7-Ketocholesterol

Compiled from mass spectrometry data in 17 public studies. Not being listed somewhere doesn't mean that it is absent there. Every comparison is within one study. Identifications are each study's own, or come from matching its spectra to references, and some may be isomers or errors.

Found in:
blood plasma (Homo sapiens) — 3 studies
blood serum (Mus musculus) — 2 studies
skeletal muscle (Bos taurus) — 1 study
liver (Homo sapiens) — 1 study
feces (Homo sapiens) — 1 study
esophagus (Homo sapiens) — 1 study
red blood cells (Homo sapiens) — 1 study
lung (Mus musculus) — 1 study
RAW264.7 cells (Mus musculus) — 1 study
feces (Mus musculus) — 1 study
brain (Mus musculus) — 1 study
CD8+ T cells (Mus musculus) — 1 study
cortex (Mus musculus) — 1 study
blood plasma (Rattus norvegicus) — 1 study
cerebral cortex (Rattus norvegicus) — 1 study
feces (microbial community with Homo sapiens) — 1 study

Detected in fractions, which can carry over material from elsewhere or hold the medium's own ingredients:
RAW264.7 cells, dense microsomes (Mus musculus) — 1 study
RAW264.7 cells, mitochondria (Mus musculus) — 1 study
RAW264.7 cells, nucleus (Mus musculus) — 1 study
RAW264.7 cells, plasma membrane (Mus musculus) — 1 study

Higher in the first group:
chronic unpredictable mild stress vs unstressed control, both given saline — plasma of adult male Sprague-Dawley rats — 2.2× (n=8)
HCT-116 xenograft (vehicle) vs healthy mice — serum of male mice — 8.7× (n=5)
low-fiber purified diet vs chow, both with anti-PD-1 — serum of female C57BL/6J mice bearing subcutaneous tumors — 1.6× (n=8)
G6pd knockout vs G6pd control — activated splenic naive CD8+ T cells from male C57BL/6J mice, cultured with anti-CD3, anti-CD28 and IL-2 for 24 h — 2.6× (n=3)
db/db vs WT, both exposed to room air — lungs of 10-week-old female db/db mice vs lungs of 10-week-old female WT C57BL/6J mice — 1.6× (n=8)